## Glycine max SHSP domain-containing protein (LOC100812935) [C6SXG1]

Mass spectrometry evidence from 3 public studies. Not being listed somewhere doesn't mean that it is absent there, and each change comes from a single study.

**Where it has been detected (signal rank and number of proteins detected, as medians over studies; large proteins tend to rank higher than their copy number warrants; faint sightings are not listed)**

  seed — no. 730 of 3500 (1 study)
  tempeh (microbial community with Glycine max) — no. 450 of 1100 (1 study)
  alternative protein food — no. 1400 of 4300 (1 study)